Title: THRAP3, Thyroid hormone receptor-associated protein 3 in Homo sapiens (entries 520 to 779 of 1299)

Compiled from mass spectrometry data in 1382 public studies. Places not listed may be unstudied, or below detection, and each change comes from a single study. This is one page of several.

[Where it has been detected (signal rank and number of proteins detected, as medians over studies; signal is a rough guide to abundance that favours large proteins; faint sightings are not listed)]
  monocytes; rank 760 of 3000 (3 studies, 370 to 1100)
  interventricular septum; rank 1000 of 5400 (1 study)
  MCF10A cells; rank 950 of 4500 (10 studies, middle half 630 to 1100)
  stratum corneum; rank 840 of 3500 (1 study)
  H1975 cells; rank 780 of 3000 (1 study)
  LGG275 astrocytoma cells; rank 1000 of 5300 (1 study)
  3D bone model; rank 820 of 3300 (1 study)
  HFF-1 cells; rank 970 of 4700 (4 studies, 600 to 1400)
  HPAC cells; rank 700 of 2400 (3 studies, 660 to 760)
  HGEK-16 gingival keratinocytes (Homo sapiens with Aggregatibacter actinomycetemcomitans); rank 820 of 3300 (1 study)
  colon organoids; rank 820 of 3300 (3 studies, 600 to 1400)
  liver endothelial cells; rank 1300 of 8400 (1 study)
  hepatic stellate cells; rank 1100 of 6400 (1 study)
  lung airway cells; rank 550 of 1500 (1 study)
  B cells; rank 770 of 2900 (3 studies, 160 to 980)
  T47D cells; rank 930 of 4200 (8 studies, middle half 770 to 1400)
  monocyte-derived mature dendritic cells (Homo sapiens with Human alphaherpesvirus 1); rank 900 of 3900 (1 study)
  enteroids; rank 1200 of 6300 (1 study)
  epidermis of skin equivalent; rank 880 of 3700 (1 study)
  blood outgrowth endothelial cells; rank 1300 of 8300 (1 study)
  prostate; rank 990 of 4700 (2 studies, 820 to 1200)
  pleura; rank 1100 of 5500 (1 study)
  NCI-H1650 cells; rank 840 of 3300 (1 study)
  MNT-1 cells; rank 1100 of 5800 (2 studies)
  MOLM-13 cells; rank 1000 of 4800 (4 studies, 370 to 1300)
  neuroepithelial stem cells; rank 830 of 3200 (1 study)
  SQ20B cells; rank 830 of 3200 (1 study)
  B-ALL cells; rank 620 of 1800 (1 study)
  UPMD2 cells; rank 820 of 3200 (1 study)
  iPSC-derived microglia; rank 1200 of 6700 (2 studies, 440 to 2000)
  MUTZ-3 cells; rank 940 of 4200 (1 study)
  mature monocyte-derived dendritic cells (Homo sapiens with human herpesvirus 1); rank 900 of 3800 (1 study)
  OE33 cells; rank 990 of 4600 (2 studies, 720 to 1300)
  foreskin fibroblasts; rank 800 of 3000 (3 studies, 290 to 1700)
  dental pulp stem cells; rank 980 of 4400 (1 study)
  endometrial organoids; rank 480 of 1100 (1 study)
  iPSC-derived skeletal muscle cells; rank 510 of 1200 (1 study)
  EGI-1 cells; rank 1100 of 5800 (1 study)
  C-33 A cells; rank 560 of 1400 (1 study)
  monocyte-derived macrophages; rank 1100 of 5700 (7 studies, 1000 to 2900)
  PeTa cells; rank 910 of 3700 (1 study)
  BT-474 cells; rank 1200 of 5800 (4 studies, 320 to 3300)
  mature monocyte-derived dendritic cells; rank 930 of 3800 (1 study)
  RCC4 cells; rank 1200 of 6300 (1 study)
  thyroid gland; rank 990 of 4100 (2 studies, 970 to 1000)
  JSQ-3 cells; rank 880 of 3300 (1 study)
  bone marrow stromal stem cells; rank 940 of 3700 (1 study)
  cardiac microtissue; rank 890 of 3300 (1 study)
  pancreatic tumor; rank 1100 of 5100 (4 studies, 530 to 1700)
  AC16 cells; rank 1300 of 6500 (2 studies, 1100 to 1400)
  CD8+ T cells; rank 760 of 2400 (4 studies, 420 to 870)
  SCaBER cells; rank 1200 of 5400 (1 study)
  monocyte-derived dendritic cells; rank 720 of 2100 (1 study)
  metastatic tumor; rank 720 of 2100 (1 study)
  transplanted colon organoids; rank 1100 of 4700 (1 study)
  cortical neurons; rank 740 of 2200 (1 study)
  lung; rank 920 of 3400 (9 studies, middle half 810 to 1600)
  SU-DIPGXIII cells; rank 820 of 2600 (1 study)
  cultured breast cell line; rank 1300 of 6900 (1 study)
  CFPAC-1 cells; rank 750 of 2200 (2 studies, 740 to 750)
  PL45 cells; rank 800 of 2500 (1 study)
  HCCLM3 cells; rank 1200 of 5800 (1 study)
  ReN-derived astrocytes; rank 780 of 2300 (1 study)
  dentate gyrus; rank 1100 of 4900 (1 study)
  amniotic fluid cells; rank 840 of 2700 (1 study)
  honeycomb cyst airway; rank 960 of 3500 (1 study)
  skin fibroblasts; rank 1000 of 3800 (9 studies, middle half 910 to 1400)
  prostate tumor xenograft; rank 630 of 1500 (1 study)
  BEAS-2B cells; rank 1200 of 5100 (2 studies, 790 to 1500)
  KGN cells; rank 1000 of 4100 (3 studies, 690 to 1200)
  patient-derived glioblastoma cells; rank 1000 of 4100 (1 study)
  monocyte-derived mature dendritic cells; rank 1000 of 3900 (1 study)
  craniopharyngioma; rank 980 of 3600 (1 study)
  alveolar type 2 epithelial cells; rank 830 of 2600 (1 study)
  Caco-2 cells; rank 1200 of 5200 (5 studies, 780 to 1500)
  neutrophils; rank 880 of 2900 (5 studies, 320 to 1700)
  HGEK-16 gingival keratinocytes (Homo sapiens with Aggregatibacter aphrophilus with Aggregatibacter actinomycetemcomitans); rank 950 of 3300 (1 study)
  cultured adipocytes; rank 1300 of 6000 (1 study)
  air-liquid interface bronchial epithelial cultures (Homo sapiens with Rhinovirus C); rank 720 of 1900 (1 study)
  Panc 10.05 cells; rank 1200 of 5500 (1 study)
  coronary artery endothelial cells; rank 1100 of 4700 (3 studies, 460 to 1500)
  pheochromocytoma cells; rank 1000 of 3600 (1 study)
  H226 cells; rank 940 of 3100 (1 study)
  QH cells; rank 1000 of 3500 (1 study)
  HFE cells; rank 680 of 1700 (1 study)
  SUIT-2.028 cells; rank 700 of 1700 (1 study)
  podocytes; rank 910 of 2900 (1 study)
  glomeruli; rank 1100 of 4000 (2 studies)
  keratinocytes; rank 1100 of 4100 (6 studies, 520 to 2100)
  lung microvascular endothelial cells; rank 1200 of 4600 (1 study)
  colon; rank 1100 of 4400 (7 studies, 610 to 2600)
  H4 neuroglioma cells; rank 1000 of 3500 (1 study)
  pancreatic cancer cell lines; rank 1000 of 3500 (1 study)
  Hs 766T cells; rank 850 of 2400 (2 studies, 790 to 900)
  OMM2.5 cells; rank 1000 of 3400 (1 study)
  placenta barrier model; rank 1500 of 7000 (1 study)
  HGEK-16 gingival keratinocytes (Homo sapiens with Aggregatibacter aphrophilus); rank 1000 of 3300 (1 study)
  LN-18 cells; rank 820 of 2300 (1 study)
  Patu-T cells; rank 920 of 2800 (1 study)
  epithelial cells; rank 940 of 2900 (1 study)
  liver metastasis; rank 1500 of 7000 (1 study)
  glioblastoma tumor; rank 1000 of 3100 (1 study)
  dermal fibroblasts; rank 1300 of 5300 (10 studies, middle half 900 to 1800)
  organotypic epidermis; rank 1500 of 6700 (1 study)
  gingival fibroblasts (Homo sapiens with Human alphaherpesvirus 1); rank 1300 of 5200 (1 study)
  cardiac fibroblasts; rank 1000 of 3200 (2 studies)
  breast tumor; rank 1200 of 4100 (7 studies, 590 to 1600)
  tumor-associated macrophages; rank 1200 of 4700 (2 studies, 680 to 1800)
  lung tumor; rank 1200 of 4700 (5 studies, 820 to 3000)
  HCA2 fibroblasts; rank 810 of 2000 (1 study)
  monocyte-derived mature dendritic cells (Homo sapiens with Human alphaherpesvirus 2); rank 1100 of 3900 (1 study)
  esophagus; rank 1200 of 4600 (4 studies, 910 to 1400)
  OCI-Ly1 cells; rank 1600 of 7900 (1 study)
  Caki-2 cells; rank 1100 of 3300 (1 study)
  SK-N-BE(2)-C cells; rank 1300 of 4700 (1 study)
  frontal lobe; rank 1000 of 3000 (1 study)
  iPSC-derived dopaminergic neurons; rank 1700 of 8800 (1 study)
  pancreatic tumor epithelium; rank 1000 of 3200 (1 study)
  exocrine pancreas; rank 1400 of 5800 (2 studies, 1000 to 1800)
  HMEC-1 cells; rank 1100 of 3300 (1 study)
  pancreatic duct-like organoids; rank 1400 of 5200 (2 studies, 700 to 2000)
  SK-BR-3 cells; rank 1400 of 5600 (3 studies, 400 to 3700)
  blood neutrophils; rank 1200 of 3900 (8 studies, middle half 1100 to 1600)
  Caki-1 cells; rank 1000 of 2800 (2 studies, 720 to 1300)
  BT-20 cells; rank 1500 of 6000 (2 studies, 300 to 2700)
  colorectal tumor; rank 1200 of 4000 (5 studies, 1100 to 1500)
  bone marrow mesenchymal stromal cells; rank 1300 of 4800 (2 studies)
  NUGC cells; rank 910 of 2200 (1 study)
  UPMM3 cells; rank 1100 of 3200 (1 study)
  SK-N-BE(2) cells; rank 1600 of 6600 (2 studies, 360 to 2800)
  MKN cells; rank 910 of 2200 (1 study)
  pelvis; rank 1500 of 5400 (1 study)
  myoblasts (Homo sapiens with Zika virus); rank 1100 of 3300 (1 study)
  trophectoderm stem cells; rank 1100 of 3000 (1 study)
  intracellular in epithelial cells (Pseudomonas aeruginosa with Homo sapiens); rank 1300 of 4200 (1 study)
  intrahepatic cholangiocarcinoma cell lines; rank 1000 of 2700 (1 study)
  adrenal gland; rank 1700 of 6900 (2 studies, 1600 to 1800)
  SNU-387 cells; rank 1600 of 6300 (2 studies, 1200 to 2000)
  HFFF-TERT fibroblasts (Homo sapiens with human cytomegalovirus); rank 1500 of 5800 (1 study)
  Tig120 fibroblasts; rank 1200 of 3500 (1 study)
  iPSC-derived midbrain progenitor cells; rank 1600 of 6700 (1 study)
  breast lobules; rank 600 of 900 (1 study)
  microglia; rank 1700 of 7200 (1 study)
  Huh-7 Lunet cells; rank 1100 of 2700 (1 study)
  adipose-derived stem cells; rank 1100 of 3100 (1 study)
  cardiac organoids; rank 1500 of 5200 (2 studies, 1100 to 1900)
  iPSC-derived macrophages; rank 1400 of 4500 (4 studies, 1000 to 2200)
  WI-38 cells; rank 1000 of 2500 (1 study)
  teratoma; rank 1200 of 3400 (1 study)
  small airway; rank 1100 of 2600 (1 study)
  prefrontal cortex; rank 1900 of 8500 (1 study)
  patient-derived tumoroids; rank 1700 of 6600 (1 study)
  cancer-associated fibroblasts; rank 1700 of 6700 (2 studies, 1400 to 2100)
  mature monocyte-derived dendritic cells (Homo sapiens with human herpesvirus 2); rank 1300 of 3800 (1 study)
  intestine; rank 980 of 2200 (1 study)
  hippocampal graft (Homo sapiens with Mus musculus); rank 1900 of 7600 (1 study)
  macrophages; rank 1300 of 3600 (2 studies, 1100 to 1500)
  occipital cortex; rank 1300 of 3800 (1 study)
  pancreatic ductal adenocarcinoma xenograft (Homo sapiens with Mus musculus); rank 1100 of 2800 (1 study)
  meningioma; rank 700 of 1100 (1 study)
  proximal colon; rank 850 of 1600 (1 study)
  distal colon; rank 850 of 1600 (1 study)
  stem cell-derived cardiomyocyte aggregates; rank 1400 of 4000 (1 study)
  iPSC-derived endothelial cells; rank 1800 of 6700 (1 study)
  triple-negative breast cancer cells; rank 1000 of 2300 (1 study)
  92-1 cells; rank 1200 of 2900 (1 study)
  coronary artery smooth muscle cells; rank 1300 of 3600 (2 studies, 1200 to 1400)
  vertebra; rank 1600 of 5700 (1 study)
  pancreas; rank 1300 of 3600 (6 studies, 390 to 1900)
  placenta; rank 880 of 1600 (1 study)
  dermis; rank 1100 of 2500 (2 studies, 990 to 1200)
  blood serum; rank 810 of 1300 (1 study)
  exocrine pancreas parenchyma; rank 1100 of 2500 (1 study)
  colon mucosa; rank 1400 of 3700 (4 studies, 1000 to 1700)
  breast; rank 1800 of 6600 (2 studies, 300 to 3300)
  colon goblet cells; rank 1900 of 6800 (1 study)
  differentiated SH-SY5Y cells; rank 830 of 1300 (1 study)
  bile duct; rank 1200 of 2800 (2 studies, 620 to 1800)
  myoblasts; rank 1200 of 2700 (2 studies, 1100 to 1300)
  brown adipocytes; rank 1300 of 3100 (1 study)
  gastric tumor tissue immune cells; rank 940 of 1600 (1 study)
  olfactory mucosa; rank 1300 of 3300 (1 study)
  143B cells; rank 1600 of 4500 (1 study)
  hepatocytes; rank 1500 of 3800 (6 studies, 1300 to 2100)
  CHLA-266 cells; rank 1200 of 2700 (1 study)
  bone marrow mesenchymal progenitor cells; rank 1400 of 3500 (1 study)
  kidney; rank 1600 of 4200 (4 studies, 650 to 1700)
  BT12 cells; rank 1200 of 2400 (1 study)
  ascending colon; rank 1200 of 2300 (1 study)
  endometrium; rank 1500 of 4000 (1 study)
  terminal ileum; rank 960 of 1500 (1 study)
  Huh7 cells (Homo sapiens with Dengue virus); rank 1100 of 1800 (1 study)
  skin organoid epidermis; rank 2100 of 7100 (1 study)
  brain; rank 1900 of 5700 (2 studies, 1700 to 2100)
  HepaRG cells; rank 1200 of 2200 (1 study)
  mitral valve; rank 1400 of 3000 (1 study)
  ileum; rank 1500 of 3500 (1 study)
  skull; rank 1700 of 4200 (2 studies, 1500 to 1800)
  right atrium; rank 1900 of 5200 (2 studies, 1700 to 2000)
  iPSC-derived midbrain dopaminergic neurons; rank 2100 of 6800 (2 studies, 1700 to 2500)
  primary hepatocytes; rank 1900 of 5400 (2 studies, 1700 to 2000)
  muscle-tendon tissue; rank 1400 of 3000 (1 study)
  synovial membrane; rank 2200 of 7000 (1 study)
  Huh7 cells (Homo sapiens with Zika virus); rank 1100 of 1800 (1 study)
  melanoma tumor; rank 1400 of 2700 (1 study)
  HEK293A cells; rank 1800 of 4400 (1 study)
  intestinal organoid monolayers (Homo sapiens with microbial community); rank 2200 of 6300 (1 study)
  liver; rank 1900 of 4800 (17 studies, middle half 1400 to 2000)
  oral squamous cell carcinoma tissue; rank 1100 of 1700 (1 study)
  Purkinje cells; rank 1600 of 3400 (1 study)
  skin; rank 1700 of 3700 (7 studies, 580 to 2100)
  left ventricle; rank 2200 of 6200 (3 studies, 1600 to 3000)
  anterior lens capsule; rank 2100 of 5500 (1 study)
  hepatocyte spheroids; rank 1600 of 3400 (2 studies, 1500 to 1800)
  blastocyst; rank 2100 of 5800 (1 study)
  iris; rank 1500 of 2800 (1 study)
  left atrium; rank 2100 of 5300 (1 study)
  CHP-212 cells; rank 1300 of 1900 (1 study)
  UPMM2 cells; rank 1600 of 3000 (1 study)
  myotubes; rank 1500 of 2500 (3 studies, 1400 to 1500)
  entorhinal cortex; rank 2000 of 4800 (1 study)
  paraganglioma; rank 1700 of 3500 (1 study)
  gingival crevicular fluid (Homo sapiens with microbial community); rank 1500 of 2500 (1 study)
  Huh7 cells (Homo sapiens with Poliovirus); rank 1200 of 1800 (1 study)
  intestinal epithelial cell monolayers; rank 2200 of 5500 (1 study)
  glomerulus; rank 1300 of 1900 (3 studies, 1200 to 2600)
  esophageal epithelium; rank 1500 of 2500 (1 study)
  decidua; rank 1300 of 1900 (1 study)
  metastatic pancreatic ductal adenocarcinoma tumor; rank 2500 of 7000 (1 study)
  jejunal enteroids; rank 2500 of 6700 (1 study)
  sonicate fluid; rank 1600 of 2700 (1 study)
  cerebellum; rank 1900 of 3700 (4 studies, 1400 to 2400)
  cerebral cortex; rank 2300 of 5600 (3 studies, 2200 to 2500)
  tumor interstitial fluid; rank 1500 of 2200 (1 study)
  soleus muscle; rank 1800 of 3600 (1 study)
  subcutaneous adipose tissue; rank 2100 of 4800 (2 studies, 1700 to 2600)
  circulating osteoprogenitor cells; rank 1700 of 2900 (1 study)
  left ventricle myocardium; rank 1700 of 2800 (1 study)
  urinary bladder; rank 2200 of 4600 (1 study)
  skeletal muscle; rank 2200 of 4700 (3 studies, 1000 to 2900)
  fibroblastic foci; rank 1700 of 2700 (1 study)
  jejunal enterocytes; rank 2600 of 6200 (1 study)
  skeletal muscle fibers; rank 1700 of 2400 (1 study)
  dorsolateral prefrontal cortex; rank 1800 of 2800 (1 study)
  premotor cortex; rank 2100 of 3700 (1 study)
  LX-2 cells; rank 3000 of 7300 (2 studies, 2600 to 3400)
  pancreatic stellate cells; rank 2300 of 4200 (1 study)
  jejunal mucosa; rank 2900 of 6400 (1 study)
  HFF cells infected with parasites (Toxoplasma gondii with Homo sapiens); rank 2300 of 4000 (1 study)
  colon submucosa/wall; rank 2000 of 3000 (1 study)
  thoracic aorta; rank 3000 of 6800 (1 study)
  hippocampus; rank 2500 of 4800 (3 studies, 2100 to 2900)
  MDA-MB-415 cells; rank 2400 of 4000 (1 study)
  heart; rank 2400 of 4200 (3 studies, 1500 to 2400)
  olfactory bulb; rank 2200 of 3300 (1 study)
  right atrial appendage; rank 2400 of 3900 (1 study)
  CA1 region of hippocampus; rank 2800 of 5300 (1 study)
  perirhinal cortex; rank 2700 of 4900 (1 study)
  skeletal muscle myotubes; rank 2300 of 3600 (1 study)
  temporal cortex; rank 2800 of 4800 (2 studies, 2500 to 3100)